**Ldlr, Low-density lipoprotein receptor in Rattus norvegicus [P35952]**

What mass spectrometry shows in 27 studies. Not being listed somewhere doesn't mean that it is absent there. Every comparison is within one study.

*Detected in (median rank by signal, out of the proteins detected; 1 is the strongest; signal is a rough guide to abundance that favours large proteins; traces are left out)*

- cultured neuronal cells — no. 600 of 6300 (1 study)
- cerebrospinal fluid — no. 290 of 990 (1 study)
- cardiomyocytes — no. 750 of 4000 (3 studies, 660 to 2400)
- cardiac fibroblasts — no. 790 of 2800 (1 study)
- C6 cells — no. 570 of 1300 (1 study)
- R28 cells — no. 1100 of 4200 (1 study)
- PC12 cells — no. 1100 of 3600 (3 studies, 410 to 1600)
- INS-1 832/13 cells — no. 1200 of 3200 (1 study)
- astrocytes — no. 1900 of 3700 (1 study)
- liver — no. 2600 of 5900 (2 studies, 1800 to 3400)
- atrial cardiomyocytes — no. 2300 of 4400 (1 study)
- spinal cord — no. 2600 of 4900 (3 studies, 2100 to 3800)
- heart primordium — no. 3400 of 7200 (1 study)
- INS-1E cells — no. 4100 of 10000 (1 study)
- primitive heart tube — no. 3700 of 7100 (1 study)
- bone marrow mesenchymal stromal cells — no. 3800 of 7300 (1 study)
- NR8383 cells — no. 3900 of 6000 (1 study)

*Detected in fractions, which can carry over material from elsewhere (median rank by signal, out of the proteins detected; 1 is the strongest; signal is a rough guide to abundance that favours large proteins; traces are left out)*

- cultured neuronal cells, culture medium — no. 28 of 2900 (1 study)
- PC12 cells, culture medium — no. 84 of 1600 (2 studies, 62 to 110)
- L6 myoblasts, membranes — no. 190 of 6200 (1 study)
- C6 cells, culture medium — no. 120 of 630 (1 study)
- INS-1E cells, nucleus — no. 2600 of 9300 (1 study)

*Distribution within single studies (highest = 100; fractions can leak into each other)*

- fractions of INS-1E cells: nucleus 100, membranes 69, whole 48, cytoplasm 7

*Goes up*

- 24 h after oleic acid vs before treatment — lung tissue of rats — 2.7x (n=3)
- iE-DAP (24 h) vs untreated — rat alveolar macrophage NR8383 cells — 1.7x (n=4)
- Fbxw7 siRNA knockdown vs non-targeting control siRNA — rat primary oligodendrocyte precursor cells differentiated into oligodendrocytes in culture for 72 h after siRNA electroporation — 1.3x (n=5)
- VAMP7 knockout vs wild type — secreted proteins in the culture medium of rat PC12 cells — 4x (n=3)

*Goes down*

- thapsigargin 200 nM (16 h) vs untreated — rat INS-1E insulinoma cells — 1.6x (n=2)
- thapsigargin 200 nM (24 h) vs untreated — rat INS-1E insulinoma cells — 2x (n=2)
- 3 days of differentiation vs undifferentiated myoblasts — membrane-enriched fraction of rat L6 myoblast cell line differentiated into myotubes — 1.7x (n=3)
- 7-day myotubes vs undifferentiated myoblasts — membrane-enriched fraction of rat L6 myoblast cell line differentiated into myotubes — 2.6x (n=3)

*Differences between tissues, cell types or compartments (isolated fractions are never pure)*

- cytoplasm vs total lysate — Rattus norvegicus INS-1E cells — 10x lower (n=3)
- nucleus vs total lysate — Rattus norvegicus INS-1E cells — 1.9x higher (n=3)